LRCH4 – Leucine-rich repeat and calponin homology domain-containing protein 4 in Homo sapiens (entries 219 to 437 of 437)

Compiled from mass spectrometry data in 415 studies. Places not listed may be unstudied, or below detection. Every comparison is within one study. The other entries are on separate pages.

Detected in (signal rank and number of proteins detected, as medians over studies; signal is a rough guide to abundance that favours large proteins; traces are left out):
  NALM-6 cells | rank 4600 of 8100 (1 study)
  iPSC-derived myoblasts | rank 3900 of 5700 (1 study)
  IMR-90 cells | rank 4400 of 7500 (1 study)
  LX-2 cells | rank 4400 of 7300 (2 studies, 3900 to 4900)
  lentoid bodies | rank 4800 of 8700 (1 study)
  renal proximal tubular epithelial cells | rank 4500 of 7500 (1 study)
  lymphoma cell lines | rank 4900 of 9100 (1 study)
  LS1034 cells | rank 4600 of 7900 (1 study)
  pleura | rank 3800 of 5500 (1 study)
  embryonic stem cells | rank 4700 of 8100 (4 studies, 4100 to 5800)
  Jurkat cells | rank 4600 of 7700 (3 studies, 2900 to 5200)
  gastric cancer cell lines | rank 4500 of 7500 (1 study)
  hESC-derived organoids | rank 4400 of 7200 (1 study)
  SW480 cells | rank 4600 of 7900 (5 studies, 3600 to 5100)
  liver | rank 4300 of 6900 (2 studies, 3400 to 5300)
  MIA PaCa-2 cells | rank 4600 of 7800 (2 studies, 4300 to 4900)
  iPSC-derived retinal pigment epithelium | rank 4500 of 7600 (1 study)
  bone marrow mesenchymal stem cells | rank 4400 of 7100 (1 study)
  bone marrow mesenchymal stromal cells | rank 4000 of 5800 (1 study)
  HCT116 cells | rank 4700 of 7900 (6 studies, 3000 to 5700)
  KG-1a cells | rank 4100 of 6000 (1 study)
  renal proximal tubular epithelial cells (Homo sapiens with BK polyomavirus) | rank 4600 of 7500 (1 study)
  A549 cells | rank 4700 of 8000 (6 studies, 3800 to 6200)
  LM2 cells | rank 4500 of 7400 (1 study)
  fibroblasts (Homo sapiens with Murine respirovirus) | rank 4500 of 7300 (1 study)
  retinal pigment epithelium | rank 4500 of 7100 (1 study)
  cancer-associated fibroblasts | rank 4200 of 6400 (1 study)
  kidney tubulointerstitium | rank 4400 of 6800 (1 study)
  proximal tubular epithelial cells | rank 4300 of 6400 (1 study)
  fibroblasts | rank 4600 of 7300 (3 studies, 3000 to 5000)
  HFFF2 cells | rank 4400 of 6700 (1 study)
  iPSC-derived neural cells | rank 4900 of 8300 (1 study)
  Huh7 cells (Homo sapiens with MERS coronavirus) | rank 4500 of 6900 (1 study)
  HEK293T cells | rank 4600 of 7000 (8 studies, middle half 2700 to 5200)
  iPSC-derived cardiac cells | rank 4500 of 6800 (1 study)
  PANC-1 cells | rank 4900 of 8200 (2 studies, 4700 to 5100)
  TT cells | rank 4900 of 8100 (1 study)
  urothelial cells (Homo sapiens with BK polyomavirus) | rank 4700 of 7500 (1 study)
  HFFF-TERT fibroblasts (Homo sapiens with Human betaherpesvirus 5) | rank 4800 of 7800 (1 study)
  breast | rank 4700 of 7300 (1 study)
  RKO cells | rank 4800 of 7300 (2 studies, 4600 to 4900)
  NCI-H660 cells | rank 5400 of 9500 (1 study)
  NCI-H1568 cells | rank 4700 of 7200 (1 study)
  1BR3-hTERT cells | rank 4900 of 7400 (1 study)
  SW620 cells | rank 5000 of 7900 (1 study)
  KM12 cells | rank 4700 of 6700 (1 study)
  BE(2)-C cells | rank 4900 of 7400 (1 study)
  urothelial cells | rank 5000 of 7500 (1 study)
  osteoblasts | rank 4800 of 7100 (1 study)
  T-ALL cells | rank 5000 of 7500 (1 study)
  induced neurons | rank 5100 of 7600 (3 studies, 4200 to 5800)
  lung endothelial cells | rank 5400 of 8500 (1 study)
  osteosarcoma cells | rank 4900 of 7100 (1 study)
  HFFF-TERT fibroblasts (Homo sapiens with Vaccinia virus) | rank 5000 of 7200 (1 study)
  prostate cancer cells | rank 5800 of 9600 (1 study)
  endothelial colony forming cells | rank 5400 of 8300 (1 study)
  HEK293 cells | rank 5500 of 8400 (6 studies, 3000 to 6000)
  mammary xenograft tumor (Homo sapiens with Mus musculus) | rank 5400 of 8100 (1 study)
  foreskin fibroblasts | rank 5700 of 9000 (1 study)
  kidney endothelial cells | rank 5500 of 8500 (1 study)
  Mast97 cells | rank 5600 of 8700 (1 study)
  valve interstitial cells | rank 5300 of 7600 (1 study)
  brain endothelial cells | rank 5600 of 8500 (1 study)
  LNCaP cells | rank 5700 of 8800 (1 study)
  HaCaT cells | rank 5800 of 9000 (2 studies, 5300 to 6300)
  KCNR cells | rank 5700 of 8700 (1 study)
  liver endothelial cells | rank 5700 of 8400 (1 study)
  PSN1 cells | rank 5900 of 8900 (1 study)
  cardiac endothelial cells | rank 5700 of 8400 (1 study)
  Merkel cell carcinoma xenograft tumor (Homo sapiens with Mus musculus) | rank 6500 of 11000 (1 study)

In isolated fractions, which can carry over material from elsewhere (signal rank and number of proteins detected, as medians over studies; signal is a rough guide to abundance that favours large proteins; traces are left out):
  primary NK cells, extracellular vesicles | rank 390 of 1700 (1 study)
  HEK293T cells, REEP5-positive ER membrane vesicles | rank 620 of 3700 (1 study)
  rhabdomyosarcoma cells, membranes | rank 1200 of 4500 (1 study)

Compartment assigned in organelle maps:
  endoplasmic reticulum (UniProt gives cell membrane) | HEK293 cells, iNeurons

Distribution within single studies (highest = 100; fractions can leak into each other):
  haematopoietic and lymphoid cancer cell lines 100, pancreas cancer cell lines 84, skin cancer cell lines 72, biliary tract cancer cell lines 69, down to soft tissue cancer cell lines 40
  HCC70 cells 100, HCC1187 cells 88, SK-BR-3 cells 83, HCC1954 cells 68, down to BT-549 cells 53
  SUM185PE cells 100, MDA-MB-231 cells 66, MDA-MB-468 cells 61, HCC1599 cells 56, down to MDA-MB-453 cells 42
  Kupffer cells 100, hepatic stellate cells 27, liver sinusoidal endothelial cells 18
  MOLM-13 cells 100, RS4;11 cells 93, ML-2 cells 93, Mono-Mac-6 cells 93, down to HEL92.1.7 cells 12
  SU.86.86 cells 100, KYSE-270 cells 37, COR-L24 cells 35, TT cells 23
  SNU-182 cells 100, Huh7 cells 88, Hep3B cells 68, PLC/PRF/5 cells 61, down to HuH-1 cells 4
  NOMO-1 cells 100, MOLM-16 cells 49, K562 cells 32
  fractions of HEK293T cells: REEP5-positive ER membrane vesicles 100, microsomes 18, whole 11
  fractions of HEK293T cells: SEC61b-positive ER membrane vesicles 100, microsomes 29, whole 8

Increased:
  cultured human cells (FamC set) | Torin plus ATR inhibitor vs Torin alone | 1.4x (n=4)
  cultured human cells | STM METTL3 inhibitor vs DMSO | 1.3x (n=4)
  microdissected parenchymal regions of pancreas from pancreatic ductal adenocarcinoma patients | neoplastic parenchyma vs histologically healthy acinar parenchyma | 2x (n=9)
  human HCC827 lung adenocarcinoma cells | gefitinib-resistant HCC827/GR vs parental HCC827 | 1.8x (n=3)
  human HEK293 cells | COX6B1 knockout vs wild type | 1.5x (n=3)
  human HEK293 cells | ATP5F1B knockout vs wild type | 1.6x (n=3)
  H9 human embryonic stem cells differentiating into induced neurons by NGN2 induction | day 1 vs day 0 of neuronal differentiation | 1.5x (n=2)
  H9 human embryonic stem cells differentiating into induced neurons by NGN2 induction | day 2 vs day 0 of neuronal differentiation | 1.7x (n=2)
  H9 human embryonic stem cells differentiating into induced neurons by NGN2 induction | day 8 vs day 0 of neuronal differentiation | 2.1x (n=2)
  H9 human embryonic stem cells differentiating into induced neurons by NGN2 induction | day 10 vs day 0 of neuronal differentiation | 2.2x (n=2)
  H9 human embryonic stem cells differentiating into induced neurons by NGN2 induction | day 12 vs day 0 of neuronal differentiation | 2.4x (n=2)
  human induced pluripotent stem cells differentiated into keratinocytes in culture | day 17 of differentiation vs day 0 | 2.5x (n=5)
  human KOLF2.1J iPSCs differentiated into neurons in culture | day 7 of neuronal differentiation vs undifferentiated iPSCs | 2.2x (n=5)
  human NGN3-inducible iPSC-derived neurons (NGN3m line) differentiated in culture | day 3 vs day 0 of doxycycline-induced NGN3 differentiation | 1.8x (n=3)
  human NGN3-inducible iPSC-derived neurons (NGN3m line) differentiated in culture | day 5 vs day 0 of doxycycline-induced NGN3 differentiation | 2.5x (n=3)
  human Ff-I01 iPSCs differentiated into hepatocyte-like cells in 2D culture | day 4 of differentiation vs day 0 iPSCs | 1.9x (n=2)
  human Ff-I01 iPSCs differentiated into hepatocyte-like cells in 2D culture | day 7 of differentiation vs day 0 iPSCs | 2.5x (n=3)
  human Ff-I01 iPSCs differentiated into hepatocyte-like cells in 2D culture | day 9 of differentiation vs day 0 iPSCs | 2.4x (n=3)
  human Ff-I01 iPSCs differentiated into hepatocyte-like cells in 2D culture | day 11 of differentiation vs day 0 iPSCs | 2.3x (n=3); this study has 3 more such comparisons
  human K029A melanoma cells | chronic BRAF-inhibitor resistant vs parental, both DMSO-treated | 1.4x (n=3)
  human K562 cells | 10-fold excess cysteine vs complete medium (24 h) | 2.1x (n=4)
  human LUHMES cells differentiated towards neurons in culture | day 15 of differentiation vs day 0, wild type | quantified only in WT day 15 (n=3)
  human MCF7 breast cancer cells | long-term estrogen-deprived (LTED) vs parental, both serum-starved and unstimulated | 2.4x (n=3)
  human MCF7 breast cancer cells | long-term estrogen-deprived (LTED) cells in their own estrogen-free medium vs parental cells in normal medium | 2.2x (n=3)
  human MCF7 breast cancer cells | long-term estrogen deprivation vs parental regular medium | 2.2x (n=3)
  human MDA-MB-231 breast cancer cells | palbociclib (7 days) vs DMSO, in serum-containing medium | 1.5x (n=2)
  human MDA-MB-231 breast cancer cells | palbociclib (7 days) vs DMSO, serum-free medium for the last 24 h | 1.3x (n=3)
  human MDA-MB-231 triple-negative breast cancer cells | radioresistant vs parental (radiosensitive) | 2.6x (n=3)
  human MO3.13 oligodendroglial cell line | PMA vs untreated | 1.6x (n=3)
  in vitro polarized macrophages derived from blood monocytes of healthy donors | M1 polarization (LPS + IFN-gamma) vs M2 polarization (IL-4 + IL-13) | 1.7x (n=3)
  monocyte-derived myeloid cells from healthy human blood donors | CAF-induced MDSC vs immature dendritic cells | 1.8x (n=3)
  human PaTu-8902 pancreatic cancer cells | 500 nM brequinar (7 days) vs DMSO | 1.4x (n=3)
  human PaTu-8988T pancreatic cancer cells | 5 uM brequinar (24 h) vs DMSO | 1.5x (n=3)
  human ReNcell neural stem cells differentiated into neurons | day 3 vs day 0 of neuronal induction, 2D culture | 1.4x (n=2)
  human ReNcell neural stem cells differentiated into neurons | day 8 vs day 0 of neuronal induction, 2D culture | 1.4x (n=2)
  human ReNcell neural stem cells differentiated into neurons | day 18 vs day 0 of neuronal induction, 2D culture | 1.4x (n=2)
  human RPE1 cells arrested in G1 with palbociclib | palbociclib 6 days vs 2 days | 1.4x (n=3)
  human RPE1 cells arrested in G1 with palbociclib | palbociclib alone (enlarged) vs palbociclib plus Torin1 for 6 days | 1.5x (n=3)
  human RPE1 cells arrested in G1 with palbociclib | enlarged cells vs contact-inhibited cells, both in palbociclib for 6 days | 1.3x (n=3)
  human SH-SY5Y neuroblastoma cells | heterozygous USP7 knockout vs wild type, undifferentiated | 1.9x (n=3)
  human SH-SY5Y neuroblastoma cells | heterozygous USP7 knockout vs wild type, differentiated | 1.6x (n=3)
  human SH-SY5Y neuroblastoma cells | differentiated vs undifferentiated, wild type | 2.8x (n=3)
  human SH-SY5Y neuroblastoma cells | retinoic acid then retinoic acid plus TPA in 10% FBS for 6 days vs undifferentiated | 3.3x (n=3)
  sonicate fluid from arthroplasty components removed at revision surgery from people | periprosthetic joint infection vs non-infectious arthroplasty failure | 2.9x (n=24)
  human SW1222 colorectal cancer cells | acidic pH 6.4 vs pH 7.4, both in hypoxia | 1.8x (n=3)
  human naive pluripotent stem cells differentiated in 2D culture toward trophectoderm | 2% DMSO vs N2B27 medium without DMSO | 1.7x
  human VCaP prostate cancer cells after 2 days in hormone-deprived medium | 1 nM R1881 for 28 h vs DMSO | 1.8x (n=3)

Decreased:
  primary B cells isolated from human peripheral blood and cultured | EBV infection (2 days) vs uninfected | 1.7x (n=3)
  primary B cells isolated from human peripheral blood and cultured | EBV infection (4 days) vs uninfected | 2x (n=3)
  primary B cells isolated from human peripheral blood and cultured | EBV infection (7 days) vs uninfected | 2.2x (n=3)
  primary B cells isolated from human peripheral blood and cultured | EBV infection (14 days) vs uninfected | 2.1x (n=3)
  primary B cells isolated from human peripheral blood and cultured | EBV infection (28 days) vs uninfected | 2.2x (n=3)
  primary chronic lymphocytic leukemia B cells from peripheral blood of patients, cultured ex vivo | 48 h after BCR stimulation vs before stimulation | 1.9x (n=6)
  primary chronic lymphocytic leukemia B cells from peripheral blood of patients, cultured ex vivo | 96 h after BCR stimulation vs before stimulation | 1.9x (n=6)
  10-week cortical organoids differentiated from human induced pluripotent stem cells vs human induced pluripotent stem cells (UCLiOO017-A-1 line) | cortical organoids (IDMA medium) vs undifferentiated iPSCs | quantified only in iPSC (n=3)
  cultured human cells | covalent PIN1 inhibitor CL41 vs DMSO | 1.5x (n=2)
  cultured human cells (FamC set) | Torin vs DMSO | 1.5x (n=4)
  mitochondria isolated from human HEK293 cells | GTPBP8 knockout vs wild type | 3.5x (n=3)
  human HEK293T cells | MG132 vs DMSO in cysteine-free medium | 2.6x (n=4)
  human Huh7 hepatoma cells | MERS-CoV infection (24 h) vs mock | 1.4x (n=3)
  proliferative early-passage human IMR90 lung fibroblasts | DMAG-17 (3 days) vs untreated | 11x (n=3)
  human induced pluripotent stem cells differentiated into keratinocytes in culture | passage 0 vs day 17 of differentiation | 2.5x (n=5)
  monocyte-derived myeloid cells from healthy human blood donors vs monocytes from healthy human blood donors | M1 macrophages vs monocytes | 2.1x (n=3)
  monocyte-derived myeloid cells from healthy human blood donors vs monocytes from healthy human blood donors | M2 macrophages vs monocytes | 2.1x (n=3)
  human PANC-1 pancreatic cancer cells | RMC-7977 (168 h) vs DMSO | 1.5x (n=3)
  in vitro stimulated primary human T cells | chronic vs acute stimulation at day 8 | 2.2x (n=3)

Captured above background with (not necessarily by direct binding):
  immunoprecipitates from DSP-crosslinked human HCT116 cells | anti-Protrudin immunoprecipitation vs no-antibody control | quantified only in Protrudin IP (n=3)
  streptavidin pull-downs from human HEK293T cells | miniTurbo-CSNK1G1 (30 min biotin) vs miniTurbo-V5 alone (60 min biotin) | quantified only in CK1γ1 bait (n=3)
  immunoprecipitates from human induced pluripotent stem cells | anti-G9a pull-down vs control IgG pull-down | quantified only in G9a IP (n=3, technical repeats)
  RIME pull-downs from human OCI-Ly7 lymphoma cells | anti-PCGF6 pull-down vs rabbit IgG, DMSO-treated cells | quantified only in PCGF6 DMSO (n=4)
  pull-downs from human primary CD4+ T cells differentiated in culture into Th17 cells | anti-phospho-STAT3 (Y705) pull-down vs IgG control pull-down, scrambled siRNA | quantified only in Scrambled pSTAT3 (n=4)

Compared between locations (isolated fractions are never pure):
  Homo sapiens CD4+ T cells | nucleus vs cytosol, resting cells | 1.4x higher (n=3)
  human HEK293T cells expressing cleavable epitope-tagged REEP5 | microsomes vs cell lysate | 1.6x higher (n=3)
  human HEK293T cells expressing cleavable epitope-tagged SEC61b | microsomes vs cell lysate | 3.2x higher (n=3)
  Homo sapiens | whole adipose tissue vs stromal vascular fraction | 1.9x lower (n=7)

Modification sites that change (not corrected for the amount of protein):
  S21 phosphorylation (O75427): human OVCAR5 ovarian cancer cells | cisplatin for 24 h vs untreated, V5-CT45 cells | 2.2x higher (n=4)
  S21 phosphorylation (O75427): human SH-SY5Y neuroblastoma cells, serum-starved for 4 h | 1Ins analog (10 nM, 15 min) vs unstimulated | 2.4x lower (n=6)
  S21 phosphorylation (O75427): human skin-derived mast cells cultured from skin | SCF (30 min) vs untreated | quantified only in SCF 30 min (n=3)
  S21 phosphorylation (O75427): human skin-derived mast cells cultured from foreskin tissue | SCF (30 min) vs untreated | quantified only in SCF 30 min (n=3)
  S21 phosphorylation (O75427): human U251 glioblastoma cells | 10 µM L41 (72 h) vs untreated | 3.1x higher (n=4)
  S21 phosphorylation (O75427): human U251 glioblastoma cells carrying doxycycline-inducible shRNA | DYRK1A shRNA vs scramble control, both with doxycycline for 48 h | 3.3x higher (n=4)
  S25 phosphorylation (O75427): human 59M ovarian cancer cells | CT45 siRNA vs control siRNA, carboplatin | quantified only in siCtrl carboplatin (n=4)
  S25 phosphorylation (O75427): human HCT116 cells | Salmonella infection (30 min) vs uninfected | 1.7x lower (n=3)
  S25 phosphorylation (O75427): human pluripotent stem cells differentiating into cerebral organoids | 4 days vs 0 min of differentiation | 1.4x higher (n=4)
  S25 phosphorylation (O75427): human T24 bladder cancer cells | hypoxia and glucose deprivation vs normoxia and glucose-replete | 2.8x lower (n=3)
  S279 phosphorylation (O75427): human HaCaT cells | 10% serum (10 min) vs untreated | 2.9x lower (n=4)
  S279 phosphorylation (O75427): human MIA PaCa-2 cells | 10% serum (10 min) vs untreated | 210x lower (n=4)
  S279 phosphorylation (O75427): human SU-DHL-4 cells | additional 10% serum (10 min) vs untreated | 1100x higher (n=4)
  S281 phosphorylation (O75427): human cardiac myocytes (HCM) in culture | 10% serum (10 min) vs untreated | 3.6x lower (n=4)
  S281 phosphorylation (O75427): human DLD-1 cells | 10% serum (10 min) vs untreated | 69x lower (n=4)
  S281 phosphorylation (O75427): human ML-1 cells | 10% serum (10 min) vs untreated | 3x lower (n=4)
  S281 phosphorylation (O75427): human RPE-1 retinal pigment epithelial cells | DYRK1A(WT)-SFB overexpression vs parental | 4.4x higher (n=4)
  S281 phosphorylation (O75427): human RPE-1 retinal pigment epithelial cells | kinase-dead DYRK1A(K188R)-SFB vs wild-type DYRK1A-SFB overexpression | 3.7x lower (n=4)
  S313 phosphorylation (O75427): washed blood platelets from healthy adult volunteers | CRP-XL (10 µg/ml, 5 min) vs resting | 1.6x higher (n=5)
  S313 phosphorylation (O75427): human MCF7 breast cancer cells | long-term estrogen-deprived (LTED) vs parental, both serum-starved and unstimulated | 5x higher (n=3)
  S313 phosphorylation (O75427): human PANC-1 pancreatic carcinoma cells | vvDD-IL2 vaccinia virus infection vs mock | 1.4x higher (n=4)
  S313 phosphorylation (O75427): human retinal pigment epithelial cells | USP7 inhibitor (2 h) vs untreated | 1.6x lower (n=3)
  S313 phosphorylation (O75427): human retinal pigment epithelial cells | USP7 inhibitor (4 h) vs untreated | 1.4x lower (n=2)
  S313 phosphorylation (O75427): human retinal pigment epithelial cells | okadaic acid vs untreated | 1.5x lower (n=3)
  S380 phosphorylation (O75427): human BL-2 Burkitt lymphoma cells | 30 min anti-IgM stimulation vs unstimulated, both with DMSO solvent | 2.2x higher (n=2)
  S380 phosphorylation (O75427): human BT-474 cells | 10% serum (10 min) vs untreated | 2.4x higher (n=4)
  S380 phosphorylation (O75427): human cardiac myocytes (HCM) in culture | 10% serum (10 min) vs untreated | 12x higher (n=4)
  S380 phosphorylation (O75427): human DLD-1 cells | 10% serum (10 min) vs untreated | 3.6x higher (n=4)
  S380 phosphorylation (O75427): human skin-derived mast cells cultured from skin | SCF (8 min) vs untreated | quantified only in SCF 8 min (n=3)
  S380 phosphorylation (O75427): human skin-derived mast cells cultured from skin | SCF (30 min) vs untreated | quantified only in SCF 30 min (n=3)
  S380 phosphorylation (O75427): human skin-derived mast cells cultured from foreskin tissue | SCF (8 min) vs untreated | quantified only in SCF 8 min (n=3)
  S380 phosphorylation (O75427): human skin-derived mast cells cultured from foreskin tissue | SCF (30 min) vs untreated | quantified only in SCF 30 min (n=3)
  S432 phosphorylation (O75427): human primary CD8+ T cells | prostaglandin E2 vs untreated | 2.1x higher (n=5)
  S432 phosphorylation (O75427): human hepatocellular carcinoma cells, phosphopeptide-enriched | glucagon vs vehicle | quantified only in glucagon (n=4)
  S457 phosphorylation (O75427): human BL-2 Burkitt lymphoma cells | 30 min anti-IgM stimulation vs unstimulated, both with DMSO solvent | 1.4x lower (n=2)
  S506 phosphorylation (O75427): human BT-474 cells | 10% serum (10 min) vs untreated | 15x lower (n=4)
  S513 phosphorylation (O75427): washed blood platelets from healthy adult volunteers | CRP-XL (10 µg/ml, 5 min) vs resting | 1.4x higher (n=5)
  S513 phosphorylation (O75427): human BT-474 cells | 10% serum (10 min) vs untreated | 86x lower (n=4)
  S513 phosphorylation (O75427): human skin-derived mast cells cultured from skin | SCF (30 min) vs untreated | 2x lower (n=3)
  S513 phosphorylation (O75427): human skin-derived mast cells cultured from foreskin tissue | SCF (30 min) vs untreated | 2x lower (n=3)
  S513 phosphorylation (O75427): CMAS knockout THP-1 macrophages stimulated with LPS | lipid-tethered Siglec-9 glycopolypeptide vs vehicle, both with LPS for 5 min | 1.3x lower (n=3)
  S520 phosphorylation (O75427): human PANC-1 pancreatic carcinoma cells | vvDD-IL2 vaccinia virus infection vs mock | 1.7x higher (n=4)
  S521 phosphorylation (O75427): human BL-2 Burkitt lymphoma cells | 30 min anti-IgM stimulation vs unstimulated, both with DMSO solvent | 1.9x higher (n=2)
  S521 phosphorylation (O75427): human cardiac myocytes (HCM) in culture | 10% serum (10 min) vs untreated | 5x higher (n=4)
  S521 phosphorylation (O75427): human HaCaT cells | 10% serum (10 min) vs untreated | 32x higher (n=4)
  S521 phosphorylation (O75427): human HCT116 cells | Salmonella infection (30 min) vs uninfected | 1.6x higher (n=3)
  S521 phosphorylation (O75427): human HCT116 cells | Salmonella infection (2 h) vs uninfected | 1.8x higher (n=3)
  S521 phosphorylation (O75427): mononuclear cells from acute myeloid leukemia patient blood, snap-frozen | overnight delay vs direct processing, both snap-frozen | 2.4x higher (n=2)
  S521 phosphorylation (O75427): human ML-1 cells | 10% serum (10 min) vs untreated | 8.5x higher (n=4)
  S521 phosphorylation (O75427): human PANC-1 pancreatic carcinoma cells | vvDD-IL2 vaccinia virus infection vs mock | 1.4x higher (n=4)
  S521 phosphorylation (O75427): human skin-derived mast cells cultured from skin | SCF (8 min) vs untreated | 3.4x higher (n=3)
  S521 phosphorylation (O75427): human skin-derived mast cells cultured from skin | SCF (30 min) vs untreated | 3.4x higher (n=3)
  S521 phosphorylation (O75427): human skin-derived mast cells cultured from foreskin tissue | SCF (8 min) vs untreated | 3.4x higher (n=3)
  S521 phosphorylation (O75427): human skin-derived mast cells cultured from foreskin tissue | SCF (30 min) vs untreated | 3.4x higher (n=3)
  S524 phosphorylation (O75427): washed blood platelets from healthy adult volunteers | CRP-XL (10 µg/ml, 5 min) vs resting | 1.5x higher (n=5)
  S589 phosphorylation (O75427): human PANC-1 pancreatic carcinoma cells | vvDD-IL2 vaccinia virus infection vs mock | 1.4x lower (n=4)
  S64 phosphorylation (O75427): human DLD-1 cells | 10% serum (10 min) vs untreated | 32x lower (n=4)
  S64 phosphorylation (O75427): human retinal pigment epithelial cells | USP7 inhibitor (2 h) vs untreated | 1.4x higher (n=3)
  T157 phosphorylation (O75427): human SU-DHL-4 cells | additional 10% serum (10 min) vs untreated | 6.8x lower (n=4)